**Proteins in mature leaves of healthy field-grown Gamay grapevines (Vitis vinifera) (1 to 206 of 2885)**

Mature leaves were collected from the lower part of field-grown Gamay grapevines that tested negative for Grapevine red blotch virus. Leaves from each plant were pooled, and proteins were extracted with SDS and analysed by label-free shotgun proteomics. These vines were also found to carry Grapevine rupestris stem pitting-associated virus, a common virus in grapevine that is usually considered harmless.

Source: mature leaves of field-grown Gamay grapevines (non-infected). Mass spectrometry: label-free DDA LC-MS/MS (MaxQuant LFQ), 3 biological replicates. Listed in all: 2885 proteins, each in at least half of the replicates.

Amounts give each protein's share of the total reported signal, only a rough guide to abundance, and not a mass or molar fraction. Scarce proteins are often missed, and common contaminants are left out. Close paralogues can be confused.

rank,gene_name,protein_id,name,abundance (%)
1,rbcL,P56648,Ribulose bisphosphate carboxylase large chain,10
2,VIT_06s0004g05180,D7SKB2,"Ribulose bisphosphate carboxylase/oxygenase activase, chloroplastic",4.3
3,VIT_14s0068g00680,F6H409,Glyceraldehyde-3-phosphate dehydrogenase,3.2
4,atpB,Q0ZJ13,"ATP synthase subunit beta, chloroplastic",3.1
5,atpA,Q0ZJ35,"ATP synthase subunit alpha, chloroplastic",2.8
6,VIT_19s0085g00380,A5CAF8,Phosphoglycerate kinase,2.6
7,VIT_17s0000g03690,A5C718,Ribulose bisphosphate carboxylase small chain,2.3
8,VIT_03s0038g00670,A5BDH7,Fructose-bisphosphate aldolase,2.2
9,psbP1,A5B1D3,23 kDa subunit of oxygen evolving system of photosystem II,1.9
10,VIT_18s0122g00960,D7UDC9,Glyceraldehyde-3-phosphate dehydrogenase,1.9
11,VIT_16s0022g01440,F6HAM6,transketolase,1.8
12,VITISV_027630,A5BVF4,33 kDa subunit of oxygen evolving system of photosystem II,1.7
13,VIT_14s0066g01210,D7TWP2,Carbonic anhydrase,1.5
14,psbB,Q0ZIZ3,Photosystem II CP47 reaction center protein,1.2
15,VIT_17s0000g03310,F6GTP0,"Stromal 70 kDa heat shock-related protein, chloroplastic",1.1
16,VIT_00s0211g00120,D7T5C1,Serine hydroxymethyltransferase,1.1
17,Gox,D7TKA1,(S)-2-hydroxy-acid oxidase,0.99
18,VIT_13s0019g03350,D7TMH3,"Sedoheptulose-1,7-bisphosphatase, chloroplastic",0.95
19,VIT_14s0060g00820,A5AIE0,"Chloroplast stem-loop binding protein of 41 kDa b, chloroplastic",0.87
20,VIT_06s0004g00240,D7SLM9,"RuBisCO large subunit-binding protein subunit beta, chloroplastic",0.85
21,psbC,Q0ZJ24,Photosystem II CP43 reaction center protein,0.82
22,VIT_10s0116g01540,F6H7I9,Aminomethyltransferase,0.8
23,VIT_01s0127g00740,F6HHU0,"NADPH-dependent alkenal/one oxidoreductase, chloroplastic",0.78
24,VIT_02s0109g00080,F6H7Q2,Phosphoribulokinase,0.76
25,psbD,Q0ZJ25,Photosystem II D2 protein,0.75
26,VITISV_032016,A5B2U7,Glycine cleavage system P protein,0.73
27,VIT_06s0061g00270,F6GWA8,"RuBisCO large subunit-binding protein subunit alpha, chloroplastic",0.72
28,VIT_17s0000g09370,F6GTR5,Elongation factor Tu,0.71
29,VIT_08s0007g05260,F6HKA4,glutamate synthase (ferredoxin),0.69
30,VIT_08s0007g00840,D7THJ7,"Ribulose bisphosphate carboxylase/oxygenase activase, chloroplastic",0.69
31,psbA,Q0ZJ40,Photosystem II protein D1,0.58
32,VIT_08s0007g02490,D7TH54,thioredoxin-dependent peroxiredoxin,0.57
33,VIT_12s0028g00320,A5BPB2,"Chlorophyll a-b binding protein, chloroplastic",0.52
34,VIT_10s0116g01740,F6H7M1,F-ATPase gamma subunit,0.5
35,VIT_00s0225g00130,D7SYR7,Aminotransferase class I/classII large domain-containing protein,0.49
36,VITISV_038357,A5BA00,Glycine cleavage system H protein,0.49
37,VIT_17s0000g02900,F6GTT2,ATP synthase subunit beta,0.48
38,VIT_04s0023g03010,F6GWQ0,Fructose-bisphosphate aldolase,0.48
39,GS1-1,P51118,Glutamine synthetase cytosolic isozyme 1,0.46
40,VITISV_012048,A5AKB1,Plastid lipid-associated protein/fibrillin conserved domain-containing protein,0.44
41,VIT_18s0001g11710,F6H029,33 kDa subunit of oxygen evolving system of photosystem II,0.43
42,VIT_18s0001g00760,E0CQV6,Plastocyanin,0.43
43,petA,Q0ZJ07,Cytochrome f,0.42
44,VIT_03s0088g01190,A5BEJ8,Malate dehydrogenase,0.42
45,VIT_05s0020g02480,D7T6P4,Glutamine synthetase,0.41
46,VIT_19s0085g00370,A5CAF6,Phosphoglycerate kinase,0.41
47,VITISV_010727,A5C288,"Chlorophyll a-b binding protein, chloroplastic",0.4
48,VIT_05s0020g00380,F6HE11,Dihydrolipoyl dehydrogenase,0.4
49,VIT_03s0038g01780,F6I134,"Triosephosphate isomerase, chloroplastic",0.4
50,VIT_07s0104g00510,A5AWW0,"Chloroplast stem-loop binding protein of 41 kDa a, chloroplastic",0.38
51,VIT_17s0000g10430,F6GSG7,Glyceraldehyde-3-phosphate dehydrogenase,0.37
52,VITISV_023565,A5B523,"Chlorophyll a-b binding protein, chloroplastic",0.37
53,VIT_12s0057g00630,A5ASG6,"Chlorophyll a-b binding protein, chloroplastic",0.36
54,VIT_17s0000g00340,F6GT40,"ATP-dependent Clp protease ATP-binding subunit ClpA-like CD4B, chloroplastic",0.36
55,VIT_04s0023g03510,D7SNZ1,Ferredoxin--NADP reductase,0.34
56,VIT_12s0028g01600,F6H539,AAA+ ATPase domain-containing protein,0.34
57,VIT_03s0038g02510,D7U543,glycerate dehydrogenase,0.32
58,VIT_00s0323g00080,F6HHS2,"Elongation factor G, chloroplastic",0.31
59,VIT_06s0009g03740,F6HA09,alanine--glyoxylate transaminase,0.3
60,atp1,B6VJY3,ATP synthase subunit alpha,0.3
61,VIT_08s0007g01570,F6HKY4,fructose-bisphosphatase,0.29
62,SODCP,O65199,"Superoxide dismutase [Cu-Zn], chloroplastic",0.29
63,VIT_19s0015g01720,D7UAT6,Fructose-bisphosphate aldolase,0.29
64,VIT_01s0010g00680,F6HGF1,Histidine kinase/HSP90-like ATPase domain-containing protein,0.28
65,VIT_12s0055g01110,A5ASW8,"Chlorophyll a-b binding protein, chloroplastic",0.28
66,VIT_18s0001g06370,E0CRP4,"Thylakoid lumenal 29 kDa protein, chloroplastic",0.27
67,VIT_17s0000g03620,D7SIZ7,"20 kDa chaperonin, chloroplastic",0.26
68,VIT_06s0004g03550,D7SKR5,L-ascorbate peroxidase,0.26
69,VIT_03s0038g04670,D7U4J6,NmrA-like domain-containing protein,0.26
70,VIT_08s0007g00530,F6HL96,"Uncharacterized protein, chloroplastic",0.24
71,VIT_08s0007g03960,F6HKH3,phosphopyruvate hydratase,0.24
72,VIT_00s0904g00010,F6H8B4,16 kDa subunit of oxygen evolving system of photosystem II,0.23
73,VIT_05s0020g03180,A5AEB4,"Photosystem I reaction center subunit II, chloroplastic",0.23
74,psaB,Q0ZJ21,Photosystem I P700 chlorophyll a apoprotein A2,0.22
75,VITISV_005886,A5B1R1,(S)-2-hydroxy-acid oxidase,0.22
76,VIT_10s0003g02890,A5BAI4,"Chlorophyll a-b binding protein, chloroplastic",0.22
77,VITISV_029979,A5C524,Cytosol aminopeptidase domain-containing protein,0.21
78,VIT_18s0122g01320,D7UD99,Catalase,0.21
79,VIT_01s0011g02150,D7T9G8,Photosystem II stability/assembly factor,0.21
80,VIT_14s0030g01900,F6HTS6,ribose-5-phosphate isomerase,0.21
81,VIT_06s0004g05230,F6GUY5,NAD(P)-binding domain-containing protein,0.2
82,VIT_18s0001g00190,F6H0B6,AAA+ ATPase domain-containing protein,0.2
83,VIT_19s0014g03850,A5BX41,Cytochrome b6-f complex iron-sulfur subunit,0.2
84,VIT_15s0024g00040,F6I5I9,"Chlorophyll a-b binding protein, chloroplastic",0.2
85,cpn21,Q6B4V4,Chloroplast chaperonin 21,0.2
86,VIT_18s0001g02740,E0CR63,"Photosystem II 22 kDa protein, chloroplastic",0.19
87,VIT_10s0003g01000,F6HM78,Malate dehydrogenase,0.19
88,VIT_07s0104g00610,D7TPA2,Glutamine synthetase,0.18
89,EFTS,F6HH07,"Elongation factor Ts, mitochondrial",0.18
90,VIT_13s0019g01430,F6HNX5,Heat shock cognate 70 kDa protein,0.18
91,VIT_08s0007g03970,G1JT87,Type II peroxiredoxin E,0.18
92,act1,A5BN09,Uncharacterized protein,0.18
93,VITISV_041523,A5BV65,"Triosephosphate isomerase, cytosolic",0.18
94,VIT_04s0044g00710,F6I0H8,UTP--glucose-1-phosphate uridylyltransferase,0.17
95,VIT_07s0005g04920,F6HZU4,"Photosystem I reaction center subunit IV B, chloroplastic",0.17
96,VIT_06s0080g00980,F6HHD0,Secoisolariciresinol dehydrogenase,0.16
97,psaA,Q0ZJ20,Photosystem I P700 chlorophyll a apoprotein A1,0.16
98,VITISV_030009,E0CQM3,"Thioredoxin M-type, chloroplastic",0.16
99,VIT_13s0019g02050,F6HNV2,"Ribulose bisphosphate carboxylase/oxygenase activase, chloroplastic",0.15
100,VIT_19s0015g01090,F6I581,Uncharacterized protein,0.15
101,VIT_04s0008g06040,F6H3U9,Aspartate aminotransferase,0.15
102,VIT_18s0164g00030,F6HVW3,"ATP synthase delta chain, chloroplastic",0.15
103,VIT_17s0000g04490,F6GTG4,Rhodanese domain-containing protein,0.15
104,VIT_14s0066g00140,F6HUS8,RRM domain-containing protein,0.15
105,VIT_15s0021g01330,A5B878,Nucleoside diphosphate kinase,0.15
106,VIT_17s0000g06450,F6GT65,ribulose-phosphate 3-epimerase,0.14
107,VIT_13s0019g05250,D7TM20,"Malate dehydrogenase [NADP], chloroplastic",0.14
108,VIT_05s0020g02310,F6HDJ6,"pyruvate, phosphate dikinase",0.14
109,atpE,Q0ZJ14,"ATP synthase epsilon chain, chloroplastic",0.14
110,VIT_19s0015g01760,F6I4W8,"Photosystem I reaction center subunit V, chloroplastic",0.14
111,VIT_05s0094g00780,D7T2G6,Cysteine synthase,0.14
112,VIT_02s0012g01250,F6HT95,Mitochondrial carnitine/acylcarnitine carrier-like protein,0.14
113,VIT_05s0077g00450,D7SYG9,Small ribosomal subunit protein bS1c,0.14
114,VITISV_041015,A5AKU0,PUM-HD domain-containing protein,0.13
115,VIT_11s0016g00560,D7TCA6,Peroxiredoxin Q,0.13
116,VIT_17s0000g08070,D7SHU4,Aldehyde dehydrogenase ALDH2B4_V2,0.13
117,PR10.2,Q9FS43,Pathogenesis-related protein 10,0.13
118,VIT_13s0064g01050,F6HBF2,ADP/ATP translocase,0.13
119,VITISV_033255,A5AFH5,Cysteine synthase,0.13
120,VIT_19s0027g00760,F6H4T7,Tr-type G domain-containing protein,0.13
121,VIT_05s0020g02880,F6HDM4,Glucose-1-phosphate adenylyltransferase,0.13
122,VIT_02s0025g03280,D7TVX5,Puromycin-sensitive aminopeptidase,0.12
123,VIT_14s0128g00050,D7U1W8,TPM domain-containing protein,0.12
124,VIT_18s0001g02510,E0CR49,Protein disulfide-isomerase,0.12
125,VIT_07s0005g03360,D7FBC0,Malate dehydrogenase,0.12
126,VIT_03s0063g00680,F6HQC5,Peptidase M16C associated domain-containing protein,0.12
127,VIT_15s0046g01090,F6I6B3,"Rhodanese-like domain-containing protein 4, chloroplastic",0.12
128,VIT_07s0005g02410,D7U2S0,Peptidyl-prolyl cis-trans isomerase,0.12
129,VIT_18s0001g00820,F6H0D6,Thioredoxin domain-containing protein,0.12
130,VIT_11s0037g00070,D7U1A1,NADP-dependent glyceraldehyde-3-phosphate dehydrogenase,0.12
131,VIT_04s0023g00410,A5AW35,"Photosystem I reaction center subunit XI, chloroplastic",0.11
132,VIT_19s0090g00460,D7T7Y3,aconitate hydratase,0.11
133,VIT_05s0051g00340,D7TS57,"Chaperonin CPN60-2, mitochondrial",0.11
134,VIT_15s0046g03570,F6I6H7,Short-chain dehydrogenase/reductase,0.11
135,VIT_07s0129g00170,A5AQ65,Mitochondrial outer membrane protein porin 2,0.11
136,VITISV_042594,A5BZT2,"ATP synthase subunit b', chloroplastic",0.11
137,VIT_18s0072g00970,D7SR99,PDZ domain-containing protein,0.11
138,VIT_13s0064g01430,D7T2W3,Small ribosomal subunit protein cS22,0.11
139,Prx,D7TBK8,Peroxiredoxin,0.11
140,VIT_14s0108g00010,A5BE54,Mitochondrial outer membrane protein porin of 34 kDa,0.11
141,VIT_19s0027g00200,A5AWT3,"Photosystem II 10 kDa polypeptide, chloroplastic",0.1
142,VIT_14s0066g01410,D7TWR2,peptidylprolyl isomerase,0.1
143,VIT_02s0012g01900,D7TTS6,NAD(P)-binding domain-containing protein,0.1
144,VIT_12s0057g01480,D7TDB6,Glucose-1-phosphate adenylyltransferase,0.1
145,VIT_07s0005g04400,D7U379,Photosystem II reaction center Psb28 protein,0.098
146,VIT_03s0097g00530,F6HW56,"Heat shock 70 kDa protein, mitochondrial",0.097
147,VIT_06s0004g00470,F6GUN2,Mitochondrial dicarboxylate/tricarboxylate transporter DTC,0.095
148,VITISV_039575,A5B9G1,galactinol--sucrose galactosyltransferase,0.094
149,VITISV_002805,A5BX97,Plastid lipid-associated protein/fibrillin conserved domain-containing protein,0.093
150,VIT_17s0000g00160,D7SH83,glycine--tRNA ligase,0.093
151,A5JPK7,A5JPK7,Monodehydroascorbate reductase,0.091
152,VIT_14s0006g00630,F6HSH9,GST N-terminal domain-containing protein,0.09
153,VITISV_039382,A5B2H3,Photosystem I reaction center subunit III,0.088
154,VIT_14s0066g00220,F6HUT0,Elongation factor Tu,0.088
155,GOR,A5BV20,Glutathione reductase (NADPH),0.088
156,VIT_14s0108g01650,F6H5N5,mitochondrial processing peptidase,0.087
157,VIT_08s0007g03830,A5B118,Fructose-bisphosphate aldolase,0.084
158,VIT_09s0018g01610,F6HBY4,Nuclear protein,0.083
159,VIT_14s0030g02180,F6HTR2,NAD-dependent epimerase/dehydratase domain-containing protein,0.081
160,VIT_09s0002g00130,F6HXK4,Plasma membrane ATPase,0.081
161,VIT_14s0066g01110,F6HUY7,"50S ribosomal protein L12, chloroplastic",0.081
162,VIT_17s0000g00900,A5BEM6,"glutamate-1-semialdehyde 2,1-aminomutase",0.081
163,VIT_10s0003g01640,D7TJP7,NAD(P)-binding domain-containing protein,0.081
164,VIT_01s0127g00060,D7TDL2,"alpha-glucan, water dikinase",0.08
165,VIT_01s0026g01650,F6HPF2,Mitochondrial outer membrane protein porin of 36 kDa,0.079
166,VIT_16s0039g02540,F6HEH3,PDZ domain-containing protein,0.079
167,VIT_04s0044g00020,F6I0K4,Catalase,0.079
168,VIT_03s0038g02320,F6I106,L-ascorbate peroxidase,0.078
169,VIT_12s0035g00270,F6HK77,Ferredoxin,0.077
170,VIT_08s0040g01760,F6HR30,"31 kDa ribonucleoprotein, chloroplastic",0.077
171,VIT_00s1674g00010,F6HWY6,phosphoglycolate phosphatase,0.076
172,VIT_11s0016g02870,D7TBD9,Complex III subunit II,0.075
173,VIT_02s0012g01120,D7TTY4,Glycine cleavage system H protein,0.075
174,VIT_17s0000g09910,D7SHD2,CBBY-like protein,0.073
175,PsbP2,D7TLZ4,"PsbP-like protein 1, chloroplastic",0.072
176,SOD,A0A0F7GA82,Superoxide dismutase,0.07
177,VIT_09s0018g01780,D7T439,ACT domain-containing protein ACR,0.07
178,atpF,Q0ZJ34,"ATP synthase subunit b, chloroplastic",0.069
179,VIT_18s0001g14450,E0CQ75,Ferredoxin--NADP reductase,0.069
180,40N03_150,C5DB68,Pyruvate kinase,0.068
181,petB,Q0ZIY9,Cytochrome b6,0.068
182,VIT_08s0007g06230,F6HLK8,"Outer envelope pore protein 16-3, chloroplastic/mitochondrial",0.068
183,VITISV_005654,A5BBY6,"4-hydroxy-3-methylbut-2-en-1-yl diphosphate synthase (ferredoxin), chloroplastic",0.067
184,VIT_14s0060g00060,D7UAC9,RNA helicase,0.066
185,GASR,F6GY46,Abscisic stress-ripening protein 2,0.065
186,VIT_16s0098g01540,E0CV77,"Thylakoid lumenal 17.4 kDa protein, chloroplastic",0.064
187,VIT_07s0005g03790,A5BF93,Succinate--CoA ligase,0.063
188,VIT_02s0025g03270,D7TVX4,Uncharacterized protein,0.062
189,VIT_18s0001g14500,E0CQ80,Endoplasmin homolog,0.062
190,VIT_04s0008g06780,F6H344,Glutathione peroxidase,0.062
191,VIT_08s0007g06480,A5B0L5,Plastid lipid-associated protein/fibrillin conserved domain-containing protein,0.061
192,VIT_05s0049g01130,D7SZH4,NADP-dependent oxidoreductase domain-containing protein,0.061
193,VIT_07s0005g01530,D7U2J1,ATP-dependent Clp protease proteolytic subunit,0.06
194,VIT_03s0088g01290,F6HBJ7,inorganic diphosphatase,0.06
195,VIT_00s0391g00020,F6HJK9,Haloacid dehalogenase-like hydrolase domain-containing protein,0.06
196,VIT_06s0004g03240,A5AFS1,Elongation factor 1-alpha,0.06
197,VIT_13s0064g00170,F6HBE6,Ribosomal protein,0.059
198,VIT_17s0000g06350,A5AEI0,"Chlorophyll a-b binding protein, chloroplastic",0.059
199,VIT_08s0007g08760,F6HKV5,Thioredoxin reductase,0.059
200,VIT_01s0011g05370,F6HFF7,"phosphoglucomutase (alpha-D-glucose-1,6-bisphosphate-dependent)",0.058
201,VIT_05s0020g02240,D7T6M3,At4g15545-like C-terminal domain-containing protein,0.057
202,VIT_12s0028g02580,F6H4X6,Uncharacterized protein,0.057
203,VIT_08s0032g00050,D7U8I0,AMP-dependent synthetase/ligase domain-containing protein,0.056
204,VIT_06s0004g08460,D7SJF5,CBS domain-containing protein,0.056
205,VIT_18s0001g02470,F6H0K6,L-ascorbate peroxidase,0.056
206,VIT_14s0066g01780,F6HV23,Uncharacterized protein,0.056

The most abundant proteins are photosynthetic: the RuBisCO large and small chains and RuBisCO activase, chloroplast ATP synthase, photosystem II core and oxygen-evolving subunits, and Calvin cycle enzymes such as phosphoglycerate kinase, aldolase, transketolase and sedoheptulose-bisphosphatase. Photorespiratory enzymes, including glycolate oxidase, serine hydroxymethyltransferase and the glycine cleavage system, also rank highly, as expected for a leaf.